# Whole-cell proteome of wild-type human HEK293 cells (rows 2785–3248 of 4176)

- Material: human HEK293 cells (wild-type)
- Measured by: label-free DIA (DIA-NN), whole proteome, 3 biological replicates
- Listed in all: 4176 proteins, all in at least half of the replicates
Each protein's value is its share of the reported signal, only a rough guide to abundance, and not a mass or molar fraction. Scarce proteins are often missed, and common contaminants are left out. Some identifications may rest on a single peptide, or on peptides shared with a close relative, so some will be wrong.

| rank | gene | amount (ppm) | detected in |
| --- | --- | --- | --- |
| 2785 | GAN | 31 | 3/3 |
| 2786 | INCENP | 31 | 3/3 |
| 2787 | F11R | 31 | 3/3 |
| 2788 | AFTPH | 31 | 3/3 |
| 2789 | VAMP8 | 31 | 3/3 |
| 2790 | CNOT2 | 31 | 3/3 |
| 2791 | NFYC | 31 | 3/3 |
| 2792 | COQ7 | 31 | 3/3 |
| 2793 | XPOT | 31 | 3/3 |
| 2794 | MTMR3 | 31 | 3/3 |
| 2795 | NOP9 | 31 | 3/3 |
| 2796 | ATXN3 | 31 | 3/3 |
| 2797 | CDK7 | 31 | 3/3 |
| 2798 | DHX8 | 31 | 3/3 |
| 2799 | PURA | 31 | 3/3 |
| 2800 | MSTO1 | 31 | 3/3 |
| 2801 | PPP1R3D | 31 | 3/3 |
| 2802 | NCBP1 | 31 | 3/3 |
| 2803 | CHMP1A | 31 | 2/3 |
| 2804 | SREK1 | 31 | 3/3 |
| 2805 | KIF1C | 31 | 3/3 |
| 2806 | TRMT2A | 31 | 3/3 |
| 2807 | ZFP36L1 | 31 | 3/3 |
| 2808 | DPYSL5 | 31 | 2/3 |
| 2809 | WWP1 | 30 | 3/3 |
| 2810 | CREBBP | 30 | 3/3 |
| 2811 | NUDT1 | 30 | 3/3 |
| 2812 | CDK4 | 30 | 2/3 |
| 2813 | GPATCH1 | 30 | 3/3 |
| 2814 | BTAF1 | 30 | 3/3 |
| 2815 | PKN2 | 30 | 3/3 |
| 2816 | TIGAR | 30 | 2/3 |
| 2817 | TGS1 | 30 | 3/3 |
| 2818 | PLEKHF2 | 30 | 3/3 |
| 2819 | HMGN5 | 30 | 3/3 |
| 2820 | UTP4 | 30 | 3/3 |
| 2821 | ACBD6 | 30 | 3/3 |
| 2822 | CDC45 | 30 | 2/3 |
| 2823 | TRIM4 | 30 | 3/3 |
| 2824 | DHX57 | 30 | 3/3 |
| 2825 | TFDP1 | 30 | 3/3 |
| 2826 | MIA2 | 30 | 2/3 |
| 2827 | MRTO4 | 30 | 3/3 |
| 2828 | FNBP4 | 30 | 3/3 |
| 2829 | SGTB | 30 | 3/3 |
| 2830 | MACO1 | 30 | 2/3 |
| 2831 | DTL | 30 | 3/3 |
| 2832 | GCC2 | 30 | 3/3 |
| 2833 | SMARCA2 | 30 | 3/3 |
| 2834 | PSMB3 | 30 | 3/3 |
| 2835 | C1orf198 | 29 | 3/3 |
| 2836 | IBA57 | 29 | 2/3 |
| 2837 | BRCC3 | 29 | 3/3 |
| 2838 | NQO2 | 29 | 2/3 |
| 2839 | LONP1 | 29 | 3/3 |
| 2840 | PRPF31 | 29 | 3/3 |
| 2841 | MICA | 29 | 3/3 |
| 2842 | NOC3L | 29 | 3/3 |
| 2843 | VMA22 | 29 | 3/3 |
| 2844 | HACL1 | 29 | 2/3 |
| 2845 | ACAA1 | 29 | 2/3 |
| 2846 | RPS23 | 29 | 3/3 |
| 2847 | TOPBP1 | 29 | 3/3 |
| 2848 | DHPS | 29 | 2/3 |
| 2849 | BCOR | 29 | 3/3 |
| 2850 | BLM | 29 | 3/3 |
| 2851 | FAM114A1 | 29 | 3/3 |
| 2852 | THTPA | 29 | 3/3 |
| 2853 | TRIM3 | 29 | 2/3 |
| 2854 | HMGA1 | 29 | 3/3 |
| 2855 | MKRN2 | 29 | 2/3 |
| 2856 | KNOP1 | 29 | 3/3 |
| 2857 | MOV10 | 29 | 3/3 |
| 2858 | GSN | 29 | 3/3 |
| 2859 | PSMA2 | 29 | 2/3 |
| 2860 | KIF14 | 29 | 3/3 |
| 2861 | ARHGAP1 | 29 | 2/3 |
| 2862 | ADK | 29 | 3/3 |
| 2863 | TBC1D14 | 29 | 3/3 |
| 2864 | WFS1 | 29 | 2/3 |
| 2865 | TUBGCP6 | 29 | 3/3 |
| 2866 | MFF | 29 | 3/3 |
| 2867 | STAT5A | 29 | 3/3 |
| 2868 | POLR1B | 29 | 2/3 |
| 2869 | ASB6 | 29 | 3/3 |
| 2870 | SH2D4A | 28 | 3/3 |
| 2871 | STRN3 | 28 | 3/3 |
| 2872 | NDUFAF4 | 28 | 3/3 |
| 2873 | PUF60 | 28 | 3/3 |
| 2874 | CCDC14 | 28 | 3/3 |
| 2875 | NRBP1 | 28 | 2/3 |
| 2876 | UTP25 | 28 | 3/3 |
| 2877 | ORC6 | 28 | 3/3 |
| 2878 | YARS2 | 28 | 2/3 |
| 2879 | WAPL | 28 | 3/3 |
| 2880 | PMM1 | 28 | 3/3 |
| 2881 | HSPA1L | 28 | 2/3 |
| 2882 | PLD3 | 28 | 3/3 |
| 2883 | RBMX2 | 28 | 3/3 |
| 2884 | SYNJ2 | 28 | 3/3 |
| 2885 | SKP2 | 28 | 3/3 |
| 2886 | CST3 | 28 | 3/3 |
| 2887 | HLA-C | 28 | 3/3 |
| 2888 | LPCAT1 | 28 | 3/3 |
| 2889 | TXNRD1 | 28 | 3/3 |
| 2890 | THAP12 | 28 | 3/3 |
| 2891 | FAM83D | 28 | 3/3 |
| 2892 | MRPL10 | 28 | 3/3 |
| 2893 | CRK | 28 | 3/3 |
| 2894 | C7orf25 | 28 | 3/3 |
| 2895 | SUZ12 | 28 | 3/3 |
| 2896 | POFUT1 | 28 | 2/3 |
| 2897 | SLC4A1AP | 28 | 3/3 |
| 2898 | TRIM26 | 28 | 2/3 |
| 2899 | AGO2 | 28 | 3/3 |
| 2900 | PYCR1 | 28 | 3/3 |
| 2901 | CLASP1 | 28 | 2/3 |
| 2902 | DPH2 | 28 | 2/3 |
| 2903 | METTL15 | 28 | 3/3 |
| 2904 | NUP62 | 28 | 3/3 |
| 2905 | COX17 | 28 | 3/3 |
| 2906 | TKFC | 27 | 3/3 |
| 2907 | SLX9 | 27 | 3/3 |
| 2908 | SPTY2D1 | 27 | 3/3 |
| 2909 | MBD2 | 27 | 3/3 |
| 2910 | TRIM32 | 27 | 3/3 |
| 2911 | RBMXL1 | 27 | 2/3 |
| 2912 | DMWD | 27 | 3/3 |
| 2913 | PRKD2 | 27 | 2/3 |
| 2914 | ZNF703 | 27 | 3/3 |
| 2915 | CROCC | 27 | 3/3 |
| 2916 | TBC1D5 | 27 | 3/3 |
| 2917 | TRIP11 | 27 | 3/3 |
| 2918 | IPPK | 27 | 3/3 |
| 2919 | PROSER3 | 27 | 3/3 |
| 2920 | RBCK1 | 27 | 3/3 |
| 2921 | UBE2R2 | 27 | 2/3 |
| 2922 | VPS52 | 27 | 2/3 |
| 2923 | BARGIN | 27 | 3/3 |
| 2924 | FBXO7 | 27 | 2/3 |
| 2925 | RASSF7 | 27 | 3/3 |
| 2926 | RABGGTB | 27 | 3/3 |
| 2927 | NELFB | 27 | 2/3 |
| 2928 | CBX8 | 27 | 3/3 |
| 2929 | KLHL11 | 27 | 3/3 |
| 2930 | GGACT | 27 | 2/3 |
| 2931 | BPNT1 | 27 | 3/3 |
| 2932 | LXN | 27 | 3/3 |
| 2933 | MICAL3 | 27 | 3/3 |
| 2934 | KIF13A | 26 | 3/3 |
| 2935 | PDLIM4 | 26 | 3/3 |
| 2936 | MARCKS | 26 | 3/3 |
| 2937 | ACBD5 | 26 | 3/3 |
| 2938 | TXNDC12 | 26 | 3/3 |
| 2939 | TAOK1 | 26 | 3/3 |
| 2940 | BPHL | 26 | 2/3 |
| 2941 | ELF2 | 26 | 3/3 |
| 2942 | GPR107 | 26 | 3/3 |
| 2943 | ZFYVE16 | 26 | 3/3 |
| 2944 | MBNL2 | 26 | 2/3 |
| 2945 | UBP1 | 26 | 3/3 |
| 2946 | ALAD | 26 | 3/3 |
| 2947 | KDM3B | 26 | 2/3 |
| 2948 | RBM19 | 26 | 3/3 |
| 2949 | AHSA1 | 26 | 2/3 |
| 2950 | SARS1 | 26 | 3/3 |
| 2951 | NAV1 | 26 | 3/3 |
| 2952 | ZBTB8OS | 26 | 3/3 |
| 2953 | SYNGR2 | 26 | 3/3 |
| 2954 | SPOUT1 | 26 | 3/3 |
| 2955 | SNAPC2 | 26 | 2/3 |
| 2956 | RSF1 | 26 | 3/3 |
| 2957 | ZFPL1 | 26 | 3/3 |
| 2958 | GTPBP1 | 26 | 3/3 |
| 2959 | TMEM192 | 26 | 3/3 |
| 2960 | MCRIP2 | 26 | 3/3 |
| 2961 | TTC33 | 26 | 3/3 |
| 2962 | SCAF1 | 26 | 3/3 |
| 2963 | MRPL44 | 26 | 3/3 |
| 2964 | UFC1 | 26 | 2/3 |
| 2965 | UPF3B | 26 | 3/3 |
| 2966 | CCDC9 | 26 | 3/3 |
| 2967 | RABEP2 | 26 | 3/3 |
| 2968 | NKTR | 26 | 3/3 |
| 2969 | PCYT1B | 26 | 2/3 |
| 2970 | FOXRED1 | 26 | 2/3 |
| 2971 | CARMIL2 | 26 | 3/3 |
| 2972 | RBM26 | 26 | 3/3 |
| 2973 | PLBD2 | 26 | 3/3 |
| 2974 | NPC2 | 26 | 2/3 |
| 2975 | CCDC85B | 26 | 3/3 |
| 2976 | PPP4R3B | 26 | 2/3 |
| 2977 | PVR | 26 | 3/3 |
| 2978 | SH3GL3 | 26 | 3/3 |
| 2979 | CDC42EP2 | 26 | 3/3 |
| 2980 | COMMD5 | 26 | 2/3 |
| 2981 | RECQL | 25 | 2/3 |
| 2982 | UBAC1 | 25 | 3/3 |
| 2983 | CLIC4 | 25 | 2/3 |
| 2984 | DBR1 | 25 | 2/3 |
| 2985 | SMARCD2 | 25 | 2/3 |
| 2986 | IDH1 | 25 | 2/3 |
| 2987 | PLXNB2 | 25 | 2/3 |
| 2988 | MRPS9 | 25 | 3/3 |
| 2989 | ARGLU1 | 25 | 3/3 |
| 2990 | ALKBH7 | 25 | 3/3 |
| 2991 | NHERF2 | 25 | 3/3 |
| 2992 | ARHGEF7 | 25 | 2/3 |
| 2993 | SP110 | 25 | 2/3 |
| 2994 | WDR74 | 25 | 3/3 |
| 2995 | TMEM237 | 25 | 2/3 |
| 2996 | DDX28 | 25 | 3/3 |
| 2997 | MYO1B | 25 | 3/3 |
| 2998 | CPSF2 | 25 | 3/3 |
| 2999 | FAH | 25 | 3/3 |
| 3000 | DOCK7 | 25 | 3/3 |
| 3001 | KHNYN | 25 | 3/3 |
| 3002 | RTEL1 | 25 | 3/3 |
| 3003 | EHBP1L1 | 25 | 3/3 |
| 3004 | UBXN6 | 25 | 2/3 |
| 3005 | AATF | 25 | 3/3 |
| 3006 | DAP3 | 25 | 3/3 |
| 3007 | TRIP4 | 25 | 3/3 |
| 3008 | KIAA1217 | 25 | 3/3 |
| 3009 | AP2A2 | 25 | 3/3 |
| 3010 | THEM6 | 25 | 3/3 |
| 3011 | BID | 25 | 2/3 |
| 3012 | USP13 | 25 | 3/3 |
| 3013 | SPAG5 | 25 | 3/3 |
| 3014 | XPO5 | 25 | 2/3 |
| 3015 | RIPK1 | 25 | 3/3 |
| 3016 | UBE4B | 25 | 2/3 |
| 3017 | SRC | 25 | 3/3 |
| 3018 | KRR1 | 25 | 2/3 |
| 3019 | CDC20 | 25 | 3/3 |
| 3020 | ARL8A | 25 | 2/3 |
| 3021 | ZWILCH | 25 | 3/3 |
| 3022 | RSBN1 | 25 | 3/3 |
| 3023 | GTF2E2 | 25 | 2/3 |
| 3024 | OGFR | 25 | 3/3 |
| 3025 | MYO1C | 24 | 2/3 |
| 3026 | ENOPH1 | 24 | 3/3 |
| 3027 | BRCA1 | 24 | 3/3 |
| 3028 | GGA1 | 24 | 3/3 |
| 3029 | SFXN4 | 24 | 3/3 |
| 3030 | GTPBP8 | 24 | 3/3 |
| 3031 | PPP1R9B | 24 | 3/3 |
| 3032 | ARID3B | 24 | 3/3 |
| 3033 | TPBG | 24 | 2/3 |
| 3034 | MIDEAS | 24 | 3/3 |
| 3035 | HNRNPLL | 24 | 3/3 |
| 3036 | ARL15 | 24 | 2/3 |
| 3037 | SPART | 24 | 3/3 |
| 3038 | UBE4A | 24 | 3/3 |
| 3039 | SEC24B | 24 | 2/3 |
| 3040 | A6NL46 | 24 | 3/3 |
| 3041 | CDK6 | 24 | 2/3 |
| 3042 | WASF1 | 24 | 3/3 |
| 3043 | MTMR2 | 24 | 3/3 |
| 3044 | MRPL34 | 24 | 3/3 |
| 3045 | KAT6A | 24 | 3/3 |
| 3046 | TADA3 | 24 | 3/3 |
| 3047 | CCDC93 | 24 | 3/3 |
| 3048 | FBRSL1 | 24 | 3/3 |
| 3049 | DHX36 | 24 | 3/3 |
| 3050 | SNCA | 24 | 3/3 |
| 3051 | STX17 | 24 | 3/3 |
| 3052 | LAGE3 | 24 | 3/3 |
| 3053 | PLCG1 | 24 | 2/3 |
| 3054 | SETX | 24 | 3/3 |
| 3055 | ATP1B3 | 24 | 2/3 |
| 3056 | PRPH | 24 | 3/3 |
| 3057 | MAP2K1 | 24 | 2/3 |
| 3058 | UBE2J1 | 24 | 3/3 |
| 3059 | DENND4C | 24 | 3/3 |
| 3060 | RRAS2 | 24 | 2/3 |
| 3061 | CYB5R3 | 24 | 3/3 |
| 3062 | RALGAPB | 24 | 2/3 |
| 3063 | ARFGAP1 | 24 | 2/3 |
| 3064 | DENND10 | 24 | 3/3 |
| 3065 | AACS | 24 | 2/3 |
| 3066 | LYN | 24 | 2/3 |
| 3067 | SACS | 24 | 3/3 |
| 3068 | TFAP4 | 24 | 3/3 |
| 3069 | SPECC1 | 24 | 3/3 |
| 3070 | SRP72 | 24 | 3/3 |
| 3071 | WAC | 24 | 3/3 |
| 3072 | PICALM | 23 | 3/3 |
| 3073 | SIRT2 | 23 | 3/3 |
| 3074 | GNE | 23 | 2/3 |
| 3075 | SNX18 | 23 | 2/3 |
| 3076 | NUP37 | 23 | 2/3 |
| 3077 | PSMD3 | 23 | 3/3 |
| 3078 | ZNF706 | 23 | 2/3 |
| 3079 | RCHY1 | 23 | 3/3 |
| 3080 | MED18 | 23 | 2/3 |
| 3081 | PHRF1 | 23 | 3/3 |
| 3082 | STOM | 23 | 3/3 |
| 3083 | ZNF146 | 23 | 3/3 |
| 3084 | NCDN | 23 | 3/3 |
| 3085 | AURKA | 23 | 3/3 |
| 3086 | EIF2B1 | 23 | 2/3 |
| 3087 | SMARCA1 | 23 | 2/3 |
| 3088 | LCLAT1 | 23 | 3/3 |
| 3089 | GRAMD1A | 23 | 3/3 |
| 3090 | SNX4 | 23 | 2/3 |
| 3091 | ARMCX1 | 23 | 2/3 |
| 3092 | THOC6 | 23 | 2/3 |
| 3093 | TRAPPC12 | 23 | 3/3 |
| 3094 | EWSR1 | 23 | 3/3 |
| 3095 | ZBTB21 | 23 | 3/3 |
| 3096 | CWF19L2 | 23 | 2/3 |
| 3097 | LAMC1 | 23 | 2/3 |
| 3098 | HDDC2 | 23 | 3/3 |
| 3099 | PRPS1 | 23 | 3/3 |
| 3100 | TCF25 | 23 | 2/3 |
| 3101 | RFT1 | 23 | 3/3 |
| 3102 | NSD1 | 23 | 3/3 |
| 3103 | SBDS | 23 | 2/3 |
| 3104 | GPBP1 | 23 | 3/3 |
| 3105 | NCAPH2 | 23 | 3/3 |
| 3106 | NADK | 22 | 3/3 |
| 3107 | FTL | 22 | 3/3 |
| 3108 | PSME1 | 22 | 2/3 |
| 3109 | NPAT | 22 | 3/3 |
| 3110 | TRPT1 | 22 | 2/3 |
| 3111 | KIDINS220 | 22 | 2/3 |
| 3112 | SCP2 | 22 | 3/3 |
| 3113 | RAB5A | 22 | 3/3 |
| 3114 | ZNF281 | 22 | 3/3 |
| 3115 | FIRRM | 22 | 3/3 |
| 3116 | NOL8 | 22 | 3/3 |
| 3117 | ZCCHC3 | 22 | 3/3 |
| 3118 | DST | 22 | 3/3 |
| 3119 | MTHFS | 22 | 2/3 |
| 3120 | EPHB4 | 22 | 3/3 |
| 3121 | PIKFYVE | 22 | 3/3 |
| 3122 | UCK2 | 22 | 3/3 |
| 3123 | HPF1 | 22 | 3/3 |
| 3124 | IST1 | 22 | 2/3 |
| 3125 | POP7 | 22 | 2/3 |
| 3126 | PLOD2 | 22 | 2/3 |
| 3127 | C16orf87 | 22 | 3/3 |
| 3128 | TMEM9 | 22 | 3/3 |
| 3129 | DAZAP1 | 22 | 3/3 |
| 3130 | PIGK | 22 | 3/3 |
| 3131 | DPF2 | 22 | 3/3 |
| 3132 | HMGN2 | 22 | 3/3 |
| 3133 | NDUFA8 | 22 | 3/3 |
| 3134 | OSBPL10 | 22 | 3/3 |
| 3135 | CBX1 | 22 | 2/3 |
| 3136 | NAA35 | 22 | 2/3 |
| 3137 | COG5 | 22 | 2/3 |
| 3138 | IDH3G | 22 | 2/3 |
| 3139 | DMPK | 22 | 3/3 |
| 3140 | CRTC2 | 22 | 3/3 |
| 3141 | LCOR | 22 | 3/3 |
| 3142 | NSUN5P2 | 22 | 2/3 |
| 3143 | EXOC4 | 22 | 3/3 |
| 3144 | SLC25A4 | 22 | 2/3 |
| 3145 | ARG2 | 22 | 3/3 |
| 3146 | TRIR | 22 | 3/3 |
| 3147 | GCFC2 | 22 | 3/3 |
| 3148 | MAOA | 22 | 3/3 |
| 3149 | CC2D1B | 22 | 2/3 |
| 3150 | CHP1 | 22 | 3/3 |
| 3151 | CCDC88C | 22 | 3/3 |
| 3152 | OSBP | 22 | 2/3 |
| 3153 | PPFIBP1 | 22 | 3/3 |
| 3154 | UBE2V1 | 22 | 3/3 |
| 3155 | PRMT5 | 22 | 3/3 |
| 3156 | ARID1B | 21 | 2/3 |
| 3157 | TRRAP | 21 | 3/3 |
| 3158 | CUL2 | 21 | 2/3 |
| 3159 | PTPRS | 21 | 3/3 |
| 3160 | ZNF106 | 21 | 3/3 |
| 3161 | FBXO22 | 21 | 2/3 |
| 3162 | SCARB2 | 21 | 2/3 |
| 3163 | POLR2I | 21 | 3/3 |
| 3164 | GLG1 | 21 | 3/3 |
| 3165 | DCUN1D5 | 21 | 2/3 |
| 3166 | SHKBP1 | 21 | 3/3 |
| 3167 | RUFY3 | 21 | 2/3 |
| 3168 | SCAMP4 | 21 | 2/3 |
| 3169 | MBIP | 21 | 3/3 |
| 3170 | PI4KA | 21 | 3/3 |
| 3171 | IFT22 | 21 | 3/3 |
| 3172 | AP1S2 | 21 | 3/3 |
| 3173 | ISG20L2 | 21 | 2/3 |
| 3174 | IVD | 21 | 2/3 |
| 3175 | APBB1 | 21 | 3/3 |
| 3176 | EIF1AD | 21 | 3/3 |
| 3177 | ATP1B1 | 21 | 2/3 |
| 3178 | TNRC6B | 21 | 2/3 |
| 3179 | PAAF1 | 21 | 2/3 |
| 3180 | PINX1 | 21 | 2/3 |
| 3181 | DENND4A | 21 | 3/3 |
| 3182 | RPL35A | 21 | 3/3 |
| 3183 | SERPINB1 | 21 | 3/3 |
| 3184 | EMSY | 21 | 3/3 |
| 3185 | MRPL40 | 21 | 3/3 |
| 3186 | EMC1 | 21 | 3/3 |
| 3187 | DIMT1 | 21 | 2/3 |
| 3188 | IFT46 | 21 | 3/3 |
| 3189 | TRIM21 | 21 | 2/3 |
| 3190 | ITGB1BP1 | 21 | 2/3 |
| 3191 | STAG2 | 21 | 2/3 |
| 3192 | TUT7 | 21 | 3/3 |
| 3193 | METTL3 | 21 | 3/3 |
| 3194 | TELO2 | 21 | 2/3 |
| 3195 | ADPGK | 21 | 3/3 |
| 3196 | UGP2 | 21 | 2/3 |
| 3197 | INTS5 | 21 | 2/3 |
| 3198 | GNL3L | 21 | 2/3 |
| 3199 | FOXC1 | 21 | 3/3 |
| 3200 | ABR | 21 | 2/3 |
| 3201 | ANKRD26 | 21 | 3/3 |
| 3202 | PMM2 | 21 | 3/3 |
| 3203 | ITSN2 | 21 | 2/3 |
| 3204 | DNAJB4 | 21 | 2/3 |
| 3205 | LDB2 | 21 | 3/3 |
| 3206 | MKRN1 | 20 | 3/3 |
| 3207 | ZC3H10 | 20 | 3/3 |
| 3208 | METTL2B | 20 | 2/3 |
| 3209 | LHPP | 20 | 3/3 |
| 3210 | TBCEL | 20 | 3/3 |
| 3211 | TRMT10C | 20 | 2/3 |
| 3212 | BLTP3A | 20 | 3/3 |
| 3213 | UAP1 | 20 | 2/3 |
| 3214 | EZH2 | 20 | 2/3 |
| 3215 | TBP | 20 | 2/3 |
| 3216 | XPO1 | 20 | 2/3 |
| 3217 | EML3 | 20 | 3/3 |
| 3218 | GATB | 20 | 2/3 |
| 3219 | AGRN | 20 | 3/3 |
| 3220 | SYPL1 | 20 | 3/3 |
| 3221 | BAZ2A | 20 | 3/3 |
| 3222 | MTOR | 20 | 3/3 |
| 3223 | SART3 | 20 | 3/3 |
| 3224 | MED22 | 20 | 2/3 |
| 3225 | CWC27 | 20 | 3/3 |
| 3226 | CCP110 | 20 | 3/3 |
| 3227 | GEMIN2 | 20 | 3/3 |
| 3228 | WNK2 | 20 | 3/3 |
| 3229 | WNK4 | 20 | 2/3 |
| 3230 | SMARCA4 | 20 | 3/3 |
| 3231 | ZNF292 | 20 | 3/3 |
| 3232 | FOXQ1 | 20 | 3/3 |
| 3233 | NUP54 | 20 | 2/3 |
| 3234 | BRIP1 | 20 | 3/3 |
| 3235 | ZNF385A | 20 | 3/3 |
| 3236 | ATP5IF1 | 20 | 2/3 |
| 3237 | COQ3 | 20 | 3/3 |
| 3238 | ECHDC1 | 20 | 3/3 |
| 3239 | ARIH1 | 20 | 2/3 |
| 3240 | TAP2 | 20 | 2/3 |
| 3241 | CCDC174 | 20 | 2/3 |
| 3242 | TDRD7 | 20 | 3/3 |
| 3243 | DCTN3 | 20 | 2/3 |
| 3244 | PARG | 20 | 3/3 |
| 3245 | ATG2B | 20 | 2/3 |
| 3246 | ZNF787 | 20 | 2/3 |
| 3247 | TBC1D9B | 20 | 3/3 |
| 3248 | IKBKB | 20 | 3/3 |